Rattus norvegicus Nup210l, Nucleoporin 210-like

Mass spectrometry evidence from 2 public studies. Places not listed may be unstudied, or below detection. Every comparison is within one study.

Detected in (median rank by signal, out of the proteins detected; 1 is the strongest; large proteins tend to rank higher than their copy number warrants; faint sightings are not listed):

- spermatids — no. 440 of 4200 (1 study)
- spermatocytes — no. 800 of 4300 (1 study)
- Sertoli cells — no. 1500 of 4400 (1 study)
- testis — no. 3300 of 5600 (1 study)